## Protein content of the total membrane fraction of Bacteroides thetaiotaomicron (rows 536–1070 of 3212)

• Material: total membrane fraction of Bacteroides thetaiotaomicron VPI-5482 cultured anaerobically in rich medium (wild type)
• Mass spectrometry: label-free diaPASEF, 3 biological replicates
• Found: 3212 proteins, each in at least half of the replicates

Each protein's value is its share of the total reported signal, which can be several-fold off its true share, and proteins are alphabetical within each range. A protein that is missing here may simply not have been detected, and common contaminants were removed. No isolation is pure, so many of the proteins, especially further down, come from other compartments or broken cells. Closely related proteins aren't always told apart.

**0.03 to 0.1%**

| gene name | protein name |
| --- | --- |
| aspS | Aspartate--tRNA ligase |
| atpA | V-type ATP synthase alpha chain |
| atpD | ATP synthase subunit beta |
| BT_0154 | Putative periplasmic protease |
| BT_0157 | DUF4251 domain-containing protein |
| BT_0553 | Glutamate synthase, large subunit |
| BT_0575 | DUF4293 family protein |
| BT_0690 | Two-component system response regulator |
| BT_0705 | Outer membrane protein beta-barrel domain-containing protein |
| BT_0748 | Phosphoribosyl pyrophosphate synthase |
| BT_0785 | Glutamine synthetase I |
| BT_0809 | Putative lipoprotein |
| BT_0912 | DNA-binding protein HU |
| BT_0955 | HlyD_D23 domain-containing protein |
| BT_1040 | SusC homolog |
| BT_1044 | Putative secreted endoglycosidase, GH family 18 |
| BT_1069 | ParB domain-containing protein |
| BT_1072 | DUF4251 domain-containing protein |
| BT_1254 | Inner membrane protein |
| BT_1339 | Undecaprenyl-phosphate alpha-N-acetylglucosaminyltransferase |
| BT_1340 | Putative lipopolysaccharide biosynthesis glycosyltransferase |
| BT_1355 | Chain-length determining protein |
| BT_1526 | Inositol-3-phosphate synthase 1 |
| BT_1548 | Phosphoglucomutase phosphomannomutase |
| BT_1579 | DUF4468 domain-containing protein |
| BT_1635 | Two-component system sensor histidine kinase/response regulator, hybrid (One-component system) |
| BT_1694 | Transporter, AcrB/D/F family |
| BT_1750 | Glycine betaine/L-proline transport system permease |
| BT_1859 | 3-isopropylmalate dehydratase |
| BT_1938 | Putative lipoprotein |
| BT_2006 | DUF4290 domain-containing protein |
| BT_2032 | SusC homolog |
| BT_2033 | SusD homolog |
| BT_2064 | DUF4374 domain-containing protein |
| BT_2080 | UPF0597 protein BT_2080 |
| BT_2133 | LPS-assembly protein LptD central domain-containing protein |
| BT_2136 | Putative purple acid phosphatase |
| BT_2440 | 5'-nucleotidase |
| BT_2441 | Putative 5-nucleotidase/2,3-cyclic phosphodiesterase |
| BT_2683 | Putative periplasmic protein |
| BT_2685 | Uncharacterized protein |
| BT_2758 | Phosphate-selective porin O and P |
| BT_2937 | Putative glycosyltransferase |
| BT_3237 | Substrate import-associated zinc metallohydrolase lipoprotein |
| BT_3293 | Beta-galactosidase |
| BT_3310 | SusC homolog |
| BT_3340 | Beta-galactosidase |
| BT_3364 | Tyrosine protein kinase, active site |
| BT_3365 | Glycoside transferase family 2 |
| BT_3366 | Glycoside transferase family 2 |
| BT_3388 | Glycoside transferase family 2 |
| BT_3563 | Putative endonuclease |
| BT_3771 | 3-oxoacyl-[acyl-carrier-protein] reductase |
| BT_3788 | SusC homolog |
| BT_3806 | Translocation and assembly module TamB C-terminal domain-containing protein |
| BT_3819 | PSP1 C-terminal domain-containing protein |
| BT_3838 | Putative ABC transporter |
| BT_3904 | Putative multidrug resistance protein |
| BT_3987 | Endo-beta-N-acetylglucosaminidase F1 |
| BT_3999 | Membrane-bound lytic murein transglycosylase D presursor |
| BT_4310 | NADPH-dependent glutamate synthase small chain |
| BT_4370 | Putative hemolysin |
| BT_4457 | LUD_dom domain-containing protein |
| BT_4556 | NfeD domain-containing protein |
| BT_4560 | FAD:protein FMN transferase |
| BT_4562 | Uncharacterized protein |
| BT_p548222 | Uncharacterized protein |
| dnaJ | Chaperone protein DnaJ |
| ftsY | Signal recognition particle receptor FtsY |
| ftsZ | Cell division protein FtsZ |
| glsA | Lyso-glycine lipid O-acyltransferase |
| groES | Co-chaperonin GroES |
| hisI | Histidine biosynthesis bifunctional protein HisIE |
| lysS | Lysine--tRNA ligase |
| mutL | DNA mismatch repair protein MutL |
| nagB | Glucosamine-6-phosphate deaminase |
| nuoH | NADH-quinone oxidoreductase subunit H |
| prfC | Peptide chain release factor 3 |
| pyrH | Uridylate kinase |
| rnfD | Ion-translocating oxidoreductase complex subunit D |
| rpmC | Large ribosomal subunit protein uL29 |
| thyA | Thymidylate synthase |
| tyrS | Tyrosine--tRNA ligase |
| uppP | Undecaprenyl-diphosphatase |

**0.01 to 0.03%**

| gene | protein name |
| --- | --- |
| ackA | Acetate kinase |
| adk | Adenylate kinase |
| argC | N-acetyl-gamma-glutamyl-phosphate reductase |
| aroC | Chorismate synthase |
| asnA | Aspartate--ammonia ligase |
| asnS | Asparagine--tRNA ligase |
| atpG | ATP synthase gamma chain |
| atpH | ATP synthase subunit delta |
| bipA | 50S ribosomal subunit assembly factor BipA |
| BT_0029 | SusC homolog |
| BT_0030 | SusD homolog |
| BT_0140 | SusC homolog |
| BT_0148 | Putative hemolysin |
| BT_0150 | Putative ferric aerobactin receptor |
| BT_0159 | Rubrerythrin family protein |
| BT_0163 | Putative outer membrane protein |
| BT_0166 | Putative thiol-disulfide isomerase |
| BT_0169 | Putative endonuclease/exonuclease/phosphatase |
| BT_0170 | Putative conserved membrane protein |
| BT_0180 | Methionine synthase |
| BT_0181 | Putative NADH dehydrogenase/NAD(P)H nitroreductase |
| BT_0182 | Osmo-regulated proline transporter (Na+/proline symporter) |
| BT_0183 | Glycoside hydrolase family 23 |
| BT_0191 | SusD homolog |
| BT_0222 | Putative two-component system sensor kinase |
| BT_0226 | Lipoprotein |
| BT_0236 | Dipeptidyl-peptidase |
| BT_0237 | Dipeptidyl-peptidase |
| BT_0243 | 1-acyl-sn-glycerol-3-phosphate acyltransferase |
| BT_0257 | Xanthan lyase |
| BT_0258 | Putative glucosamine-6-phosphate deaminase-like protein BT_0258 |
| BT_0285 | Putative tolQ-type transport protein |
| BT_0303 | Putative patatin-like phospholipase |
| BT_0315 | Vitellogenin II |
| BT_0329 | Ketoisovalerate oxidoreductase subunit vorA |
| BT_0347 | Transketolase |
| BT_0355 | Na+/glucose cotransporter |
| BT_0356 | Aldose 1-epimerase |
| BT_0385 | PS_pyruv_trans domain-containing protein |
| BT_0398 | Polysaccharide export outer membrane protein |
| BT_0408 | YtxH domain-containing protein |
| BT_0412 | Putative Na+/sulfate symporter |
| BT_0421 | Tetratricopeptide repeat (TPR) family protein |
| BT_0426 | 4Fe-4S ferredoxin, iron-sulfur binding-like protein |
| BT_0430 | Indolepyruvate oxidoreductase subunit IorA |
| BT_0459 | Beta-N-acetylhexosaminidase |
| BT_0489 | Putative gluconate aldolase |
| BT_0500 | Uncharacterized transporter BT_0500 |
| BT_0542 | tRNA/rRNA methyltransferase, SpoU-like protein |
| BT_0549 | Putative thioredoxin |
| BT_0555 | Amidophosphoribosyltransferase |
| BT_0560 | Outer membrane efflux protein |
| BT_0561 | Putative ABC transport system, lipoprotein |
| BT_0583 | Putative membrane protein |
| BT_0586 | Uncharacterized protein |
| BT_0588 | BexA, multidrug efflux pump |
| BT_0598 | Putative nucleoside-diphosphate sugar epimerases/dehydrase |
| BT_0602 | UDP-N-acetyl-D-mannosaminuronic acid dehydrogenase |
| BT_0603 | PS_pyruv_trans domain-containing protein |
| BT_0608 | Glycoside transferase family 4 |
| BT_0609 | Glycoside transferase family 4 |
| BT_0610 | Lipopolysaccharide biosynthesis protein, putative glycosyltransferase |
| BT_0633 | Putative Na+/H+ exchange protein |
| BT_0637 | DNA recombination protein rmuC-like protein |
| BT_0644 | Pyruvate, phosphate dikinase |
| BT_0654 | Two-component sensor histidine kinase |
| BT_0683 | Alpha-glucosidase |
| BT_0693 | Putative ABC transport system, membrane protein |
| BT_0734 | TonB-dependent receptor |
| BT_0739 | OMP_b-brl_2 domain-containing protein |
| BT_0776 | DUF362 domain-containing protein |
| BT_0805 | Putative membrane protein |
| BT_0814 | Omp85 domain-containing protein |
| BT_0816 | DoxX-like protein |
| BT_0820 | Hydrolase |
| BT_0829 | UDP-glucose 6-dehydrogenase |
| BT_0830 | Putative lipoprotein |
| BT_0834 | Putative permease |
| BT_0836 | Endopeptidase La |
| BT_0856 | Two-component system response regulator |
| BT_0883 | zf-RING_7 domain-containing protein |
| BT_0884 | Outer membrane efflux protein oprM |
| BT_0886 | Putative cation efflux pump |
| BT_0896 | Putative patatin-like phospholipase |
| BT_0898 | ATP-dependent Clp protease |
| BT_0914a | DUF4295 domain-containing protein |
| BT_0958 | Two-component system sensor histidine kinase/response regulator, hybrid (One component system) |
| BT_1006 | Putative nitroreductase |
| BT_1036 | Coagulation factor 5/8 type, C-terminal |
| BT_1043 | SusD homolog |
| BT_1045 | Concanavalin A-like lectin/glucanase |
| BT_1052 | Putative anti-sigma factor |
| BT_1053 | RNA polymerase ECF-type sigma factor |
| BT_1071 | N-acetyltransferase domain-containing protein |
| BT_1084 | DUF4923 domain-containing protein |
| BT_1104 | Small heat shock protein |
| BT_1106 | Fructose-bisphosphate aldolase class I |
| BT_1107 | Ferritin |
| BT_1115 | Aldo/keto reductase |
| BT_1144 | DUF3298 domain-containing protein |
| BT_1161 | Aminopeptidase |
| BT_1216 | Putative two-component system sensor protein, without kinase domain |
| BT_1239 | Putative metal-dependent membrane protease |
| BT_1288 | Spermidine/putrescine ABC transporter |
| BT_1294 | Glycogen [starch] synthase, glycosyltransferase |
| BT_1308 | Clostripain-related protein |
| BT_1315 | Ribonuclease BN |
| BT_1325 | Glutamine--tRNA ligase |
| BT_1334 | PhoH-like protein |
| BT_1347 | Glycoside transferase family 2 |
| BT_1349 | dTDP-4-dehydrorhamnose epimerase-like protein |
| BT_1351 | Glucose-1-phosphate cytidylyltransferase |
| BT_1353 | Glycoside transferase family 2 |
| BT_1372 | DUF2721 domain-containing protein |
| BT_1376 | Putative ATP-binding protein involved in cell division |
| BT_1408 | Tricorn protease homolog |
| BT_1419 | DUF4625 domain-containing protein |
| BT_1441 | DUF4421 domain-containing protein |
| BT_1451 | DUF3575 domain-containing protein |
| BT_1456 | Thioredoxin (TRX) |
| BT_1472 | Glycoside transferase family 2 |
| BT_1475 | ABC transporter, permease protein |
| BT_1481 | Transglutaminase domain-containing protein |
| BT_1496 | Hemolysin-related protein, containing CBS domain |
| BT_1500 | Ribonuclease G |
| BT_1501 | Major outer membrane protein OmpA |
| BT_1507 | Surface protein |
| BT_1523 | Phosphatidylinositol phosphate synthase |
| BT_1531 | Two-component system sensor histidine kinase |
| BT_1532 | ABC transporter permease |
| BT_1533 | Putative ABC transporter permease component |
| BT_1534 | DUF2807 domain-containing protein |
| BT_1535 | ABC transporter ATP-binding protein |
| BT_1555 | 2-nitropropane dioxygenase-like dioxygenase |
| BT_1560 | Quinolinate phosphoribosyltransferase [decarboxylating] |
| BT_1614 | Uncharacterized protein |
| BT_1625 | Putative exported fucosidase |
| BT_1659 | Fructose-bisphosphate aldolase class I |
| BT_1662 | Putative molybdenum transport ATP-binding protein |
| BT_1684 | Acetyltransf_6 domain-containing protein |
| BT_1690 | TPR domain-containing protein |
| BT_1734 | Two-component system sensor histidine kinase/response regulator, hybrid (One component system) |
| BT_1742 | Carbon starvation protein A |
| BT_1754 | Two-component system sensor histidine kinase/response regulator, hybrid (One component system) |
| BT_1759 | Levanase (2,6-beta-D-fructofuranosidase) |
| BT_1769 | Putative alpha-1,2-mannosidase |
| BT_1804 | Electron transfer flavoprotein beta-subunit |
| BT_1807 | Conserved protein, with rhomboid family domain |
| BT_1813 | Sulfatase N-terminal domain-containing protein |
| BT_1826 | Cell surface protein |
| BT_1851 | TPR-repeat-containing protein |
| BT_1856 | DUF4784 domain-containing protein |
| BT_1872 | Periplasmic beta-glucosidase |
| BT_1875 | SusC homolog |
| BT_1878 | Putative alpha-1,2-mannosidase |
| BT_1898 | DUF3137 domain-containing protein |
| BT_1917 | Propionyl-CoA carboxylase beta chain |
| BT_1923 | O-acetylhomoserine (Thiol)-lyase |
| BT_1926 | OmpA/MotB domain protein |
| BT_1927 | Uncharacterized protein |
| BT_1950 | Fe3+ ABC transporter, ATP-binding protein |
| BT_1967 | Multidrug efflux protein |
| BT_1968 | Transcriptional regulator |
| BT_1969 | NADP-dependent malate dehydrogenase |
| BT_2014 | 1,4-dihydroxy-2-naphthoate octaprenyltransferase |
| BT_2016 | dTDP-glucose 4,6-dehydratase |
| BT_2035 | Putative ABC transporter ATP-binding protein |
| BT_2040 | Putative outer membrane efflux protein |
| BT_2046 | Putative cardiolipin synthetase |
| BT_2049 | Transcriptional regulator |
| BT_2070 | Citrate synthase |
| BT_2077 | Acetolactate synthase |
| BT_2079 | Peptidyl-prolyl cis-trans isomerase |
| BT_2081 | PCMD domain-containing protein |
| BT_2082 | OMP_b-brl_2 domain-containing protein |
| BT_2090 | Methylmalonyl-CoA mutase large subunit |
| BT_2091 | Methylmalonyl-CoA mutase |
| BT_2092 | Uncharacterized transporter BT_2092 |
| BT_2093 | Putative cytidylate kinase |
| BT_2094 | TonB-dependent receptor |
| BT_2098 | Fe3+ ABC transporter, periplasmic iron-binding protein |
| BT_2118 | Transporter, AcrB/D/F family |
| BT_2119 | Transmembrane protein, possibly involved in transport |
| BT_2123 | Glycerol-3-phosphate dehydrogenase |
| BT_2145 | Vitamin B12-dependent ribonucleotide reductase |
| BT_2148 | Glycoside transferase family 4 |
| BT_2151 | Glycoside transferase family 2 |
| BT_2152 | Putative acetyltransferase |
| BT_2158 | Putative dehydrogenase |
| BT_2160 | Putative regulatory protein |
| BT_2199 | Alpha-1,2-mannosidase |
| BT_2204 | Putative transmembrane protein |
| BT_2205 | Protein with phospholipase A2, active site |
| BT_2229 | Thioredoxin |
| BT_2230 | DNA polymerase III subunit alpha |
| BT_2233 | DUF4834 family protein |
| BT_2239 | Carboxyl-terminal protease |
| BT_2253 | Putative outer membrane protein TolC |
| BT_2256 | Fumarate hydratase class I |
| BT_2270 | UPF0056 inner membrane protein |
| BT_2354 | DGQHR domain-containing protein |
| BT_2401 | Threonine synthase |
| BT_2403 | Aspartokinase |
| BT_2415 | Aminotransferase |
| BT_2417 | Putative permease |
| BT_2420 | Histidine kinase |
| BT_2472 | Histone H1-like protein Hc1 |
| BT_2477 | Porin |
| BT_2480 | Aminotransferase, class IV |
| BT_2498 | Putative outer membrane efflux protein |
| BT_2570 | Glutamate decarboxylase |
| BT_2624 | DUF4361 domain-containing protein |
| BT_2625 | SusD homolog |
| BT_2626 | SusC homolog |
| BT_2668 | MotA/TolQ/ExbB proton channel |
| BT_2681 | Alginate O-acetylation protein |
| BT_2697 | DNA mismatch repair protein mutS |
| BT_2698 | Transmembrane protein |
| BT_2756 | Anaerobic C4-dicarboxylate transporter dcuB |
| BT_2757 | L-asparaginase II |
| BT_2761 | Class I SAM-dependent methyltransferase |
| BT_2822 | BACON domain-containing protein |
| BT_2833 | Endonuclease/exonuclease/phosphatase-like protein |
| BT_2836 | 2-oxoglutarate synthase subunit korA |
| BT_2837 | 2-oxoglutarate synthase subunit korB |
| BT_2838 | Putative lipoprotein releasing system transmembrane permease |
| BT_2861 | Putative outer membrane protein |
| BT_2934 | Putative transmembrane transport protein, putative lipopolysaccharide biosynthesis protein |
| BT_2945 | UDP-N-acetyl-D-mannosamine dehydrogenase |
| BT_2947 | Glycoside transferase family 2 |
| BT_2997 | DUF4136 domain-containing protein |
| BT_3003 | Toll-Interleukin receptor |
| BT_3033 | DNA topoisomerase (ATP-hydrolyzing) |
| BT_3056 | Putative lipoprotein |
| BT_3080 | Cysteine synthase |
| BT_3087 | Cycloisomaltooligosaccharide glucanotransferase |
| BT_3127 | Putative transmembrane protein |
| BT_3146 | TenA family transcriptional activator-like protein |
| BT_3148 | DUF6562 domain-containing protein |
| BT_3182 | Rubrerythrin |
| BT_3185 | Uncharacterized protein YyaB-like PH domain-containing protein |
| BT_3193a | Ferrichrome ABC transporter substrate-binding protein |
| BT_3209 | SAM dependent methyltransferase-like protein |
| BT_3225 | DUF4271 domain-containing protein |
| BT_3226 | Uroporphyrinogen-III synthase HemD, putative |
| BT_3235 | BACON domain-containing protein |
| BT_3242 | Substrate import-associated zinc metallohydrolase lipoprotein |
| BT_3246 | Polysaccharide deacetylase |
| BT_3271 | SusC homolog |
| BT_3273 | DUF4843 domain-containing protein |
| BT_3274 | PKD-like family protein |
| BT_3287 | Polysaccharide biosynthesis protein |
| BT_3288 | Putative integral membrane protein |
| BT_3318 | Signal peptidase I |
| BT_3334 | Two-component system sensor histidine kinase/response regulator, hybrid (One-component system) |
| BT_3342 | DUF3108 domain-containing protein |
| BT_3348 | Putative unsaturated glucuronyl hydrolase |
| BT_3349 | Endo-4-O-sulfatase |
| BT_3353 | Snf2 family helicase |
| BT_3362 | Heptosyltransferase |
| BT_3369 | Glycoside transferase family 4 |
| BT_3370 | Glycoside transferase family 2 |
| BT_3377 | Glycoside transferase family 14 |
| BT_3387 | Putative polysaccharide deacetylase |
| BT_3398 | Putative lipoprotein |
| BT_3400 | Putative transmembrane protein |
| BT_3405 | Colicin V production protein |
| BT_3407 | ABC transporter ATP-binding protein |
| BT_3409 | Cysteine desulfurase |
| BT_3433 | Uncharacterized protein |
| BT_3434 | Acyloxyacyl hydrolase |
| BT_3446 | Cell division protein FtsQ |
| BT_3449 | Rod shape-determining protein rodA |
| BT_3453 | Penicillin-binding protein |
| BT_3454 | Cell division protein FtsL |
| BT_3462 | TPR domain protein |
| BT_3465 | Two-component system sensor histidine kinase/response regulator, hybrid (One-component system) |
| BT_3472 | Putative hydrogenase |
| BT_3505 | SusC homolog |
| BT_3520 | SusD homolog |
| BT_3550 | Putative long-chain-fatty-acid--CoA ligase |
| BT_3565 | Putative TonB-dependent receptor |
| BT_3566 | Glycoamylase-like domain-containing protein |
| BT_3577 | Putative protease |
| BT_3579 | DNA topoisomerase (ATP-hydrolyzing) |
| BT_3603 | SusD homolog |
| BT_3604 | SusC homolog |
| BT_3626 | ABC-2 family transporter protein |
| BT_3627 | ABC transporter, ATP-binding protein |
| BT_3628 | Peptidase |
| BT_3630 | Putative lipoprotein |
| BT_3648 | Putative modulator of DNA gyrase |
| BT_3649 | Putative modulator of DNA gyrase |
| BT_3687 | Glycosyl hydrolase, family 88 |
| BT_3690 | Putative membrane protein |
| BT_3692 | Phosphate acetyltransferase |
| BT_3694 | Glycoside transferase family 2 |
| BT_3697 | UDP-2,3-diacylglucosamine hydrolase |
| BT_3708 | Alkaline phosphatase III |
| BT_3715 | NigD-like protein |
| BT_3721 | DUF2007 domain-containing protein |
| BT_3737 | YtxH domain-containing protein |
| BT_3738 | Two-component system sensor histidine kinase/response regulator, hybrid (One-component system) |
| BT_3740 | Fib_succ_major domain-containing protein |
| BT_3770 | Transcriptional regulator |
| BT_3773 | Alpha-1,2-mannosidase, putative |
| BT_3786 | Two-component system sensor histidine kinase/response regulator, hybrid (One-component system) |
| BT_3787 | IPT/TIG domain-containing protein |
| BT_3790 | DUF1735 domain-containing protein |
| BT_3791 | Concanavalin A-like lectin/glucanase |
| BT_3805 | Two-component system sensor histidine kinase |
| BT_3814 | Cell shape protein MreC |
| BT_3839 | ABC transporter ATP-binding protein |
| BT_3847 | Peptidyl-prolyl cis-trans isomerase |
| BT_3864 | Tryptophan--tRNA ligase |
| BT_3871 | Adenylosuccinate lyase |
| BT_3895 | Iron-sulfur cluster carrier protein |
| BT_3899 | Transcriptional regulator |
| BT_3905 | Putative alkaline protease aprF |
| BT_3908 | AAA_5 domain-containing protein |
| BT_3921 | Putative TonB exported protein |
| BT_3928 | DoxX family protein |
| BT_3934 | Putative phospho-2-dehydro-3-deoxyheptonate aldolase/chorismate mutase |
| BT_3937 | TPR domain-containing protein |
| BT_3957 | Transcriptional regulator |
| BT_3974 | Putative AraC-family regulatory protein |
| BT_3992 | Putative anti-sigma factor |
| BT_3996 | Putative peptidase |
| BT_4000 | DUF5683 domain-containing protein |
| BT_4002 | ATPase, ParA family |
| BT_4005 | NigD-like C-terminal domain-containing protein |
| BT_4041 | DUF349 domain-containing protein |
| BT_4042 | Magnesium transporter MgtE |
| BT_4053 | Putative membrane transport protein |
| BT_4054 | Putative transcriptional regulator |
| BT_4063 | NADH dehydrogenase I, chain I |
| BT_4098 | Trk system potassium uptake protein TrkA |
| BT_4101 | Alanine racemase |
| BT_4105 | Hexuronate transporter |
| BT_4107 | Putative phosphotransferase enzyme II, C component |
| BT_4112 | Putative Fibronectin |
| BT_4117 | Cell wall-active antibiotics response LiaF-like C-terminal domain-containing protein |
| BT_4118 | Putative two-component system response regulator, no kinase domain |
| BT_4126 | Flavoprotein |
| BT_4138 | Putative aminotransferase |
| BT_4187 | Exo-poly-alpha-D-galacturonosidase |
| BT_4188 | Enoyl-[acyl-carrier-protein] reductase |
| BT_4189 | Gliding motility lipoprotein GldB |
| BT_4191 | Transmembrane protein |
| BT_4213 | TPM_phosphatase domain-containing protein |
| BT_4214 | Hydrolase of the alpha/beta superfamily |
| BT_4218 | Phosphate starvation-inducible protein, PhoH |
| BT_4219 | Lipoprotein |
| BT_4241 | Lactase |
| BT_4317 | Putative lipoprotein protein |
| BT_4326 | ABC transporter ATP-binding protein |
| BT_4337 | Beta-N-acetylhexosaminidase |
| BT_4339 | Glutamine synthetase |
| BT_4342 | RNA-directed DNA polymerase |
| BT_4363 | Putative alkaline phosphatase |
| BT_4369 | LPS export ABC transporter periplasmic protein LptC |
| BT_4382 | DUF4831 family protein |
| BT_4399 | Lactonase family protein |
| BT_4400 | Uncharacterized protein |
| BT_4403 | Putative anti-sigma factor |
| BT_4412 | Transglutaminase-like protein |
| BT_4445 | AAA-ATPase_like domain-containing protein |
| BT_4455 | Oxidoreductase, putative glycolate oxidase |
| BT_4468 | Arsenate reductase family protein |
| BT_4500 | Fimbrillin family protein |
| BT_4519 | DUF1016 domain-containing protein |
| BT_4538 | Site-specific DNA-methyltransferase (adenine-specific) |
| BT_4582 | Amidophosphoribosyltransferase |
| BT_4593 | YbbR-like domain-containing protein |
| BT_4628 | ATP-dependent helicase |
| BT_4629 | Transmembrane protein |
| BT_4649 | DUF4890 domain-containing protein |
| BT_4660 | SusC homolog |
| BT_4663 | Two-component system sensor histidine kinase/response |
| BT_4664 | Tryptophan synthase |
| BT_4670 | SusD homolog |
| BT_4677 | PepSY_like domain-containing protein |
| BT_4697 | Transcriptional regulator |
| BT_4713 | Glycoside hydrolase family 29 |
| BT_4724 | SusC homolog |
| BT_p548201 | Uncharacterized protein |
| BT_p548219 | Porin family protein |
| BT_p548220 | Peptide chain release factor 2 |
| BT_p548231 | Chromosome-partitioning ATPase |
| clpB | Chaperone protein ClpB |
| clpP | ATP-dependent Clp protease proteolytic subunit |
| clpX | ATP-dependent Clp protease ATP-binding subunit ClpX |
| def | Peptide deformylase |
| der | GTPase Der |
| dnaX | DNA polymerase III subunit gamma/tau |
| dxs | 1-deoxy-D-xylulose-5-phosphate synthase |
| efp | Elongation factor P |
| engB | Probable GTP-binding protein EngB |
| era | GTPase Era |
| ettA | Energy-dependent translational throttle protein EttA |
| fabH2 | Beta-ketoacyl-[acyl-carrier-protein] synthase III 2 |
| fbp | Fructose-1,6-bisphosphatase class 3 |
| ftsA | Cell division protein FtsA |
| fucI | L-fucose isomerase |
| glyA | Serine hydroxymethyltransferase |
| gyrA | DNA gyrase subunit A |
| ileS | Isoleucine--tRNA ligase |
| kduI2 | 4-deoxy-L-threo-5-hexosulose-uronate ketol-isomerase 2 |
| lepA | Elongation factor 4 |
| leuB | 3-isopropylmalate dehydrogenase |
| lolD | Lipoprotein-releasing system ATP-binding protein LolD |
| lpxD | UDP-3-O-acylglucosamine N-acyltransferase |
| menD | 2-succinyl-5-enolpyruvyl-6-hydroxy-3-cyclohexene-1-carboxylate synthase |
| menG | Demethylmenaquinone methyltransferase |
| metK | S-adenosylmethionine synthase |
| mutS | DNA mismatch repair protein MutS |
| mutS2 | Endonuclease MutS2 |
| nuoN | NADH-quinone oxidoreductase subunit N |
| nusA | Transcription termination/antitermination protein NusA |
| nusG | Transcription termination/antitermination protein NusG |
| pfkA1 | ATP-dependent 6-phosphofructokinase 1 |
| potA | Spermidine/putrescine import ATP-binding protein PotA |
| purA | Adenylosuccinate synthetase |
| purE | N5-carboxyaminoimidazole ribonucleotide mutase |
| pyrB | Aspartate carbamoyltransferase catalytic subunit |
| pyrE | Orotate phosphoribosyltransferase |
| pyrG | CTP synthase |
| pyrI | Aspartate carbamoyltransferase regulatory chain |
| queA | S-adenosylmethionine:tRNA ribosyltransferase-isomerase |
| rbfA | Ribosome-binding factor A |
| recX | Regulatory protein RecX |
| rlmN | Probable dual-specificity RNA methyltransferase RlmN |
| rnr | Ribonuclease R |
| rpmA | Large ribosomal subunit protein bL27 |
| rpmH | Large ribosomal subunit protein bL34 |
| rpsU | 30S ribosomal protein S21 |
| speA | Biosynthetic arginine decarboxylase |
| spt | Serine palmitoyltransferase |
| ssb | Single-stranded DNA-binding protein |
| surE | 5'-nucleotidase SurE |
| susB | Glucan 1,4-alpha-glucosidase SusB |
| susC | TonB-dependent receptor SusC |
| susD | Starch-binding protein SusD |
| susE | Outer membrane protein SusE |
| susF | Outer membrane protein SusF |
| topA | DNA topoisomerase 1 |
| tpiA | Triosephosphate isomerase |
| tpx | Thiol peroxidase |
| tsaD | tRNA N6-adenosine threonylcarbamoyltransferase |
| valS | Valine--tRNA ligase |
| zwf | Glucose-6-phosphate 1-dehydrogenase |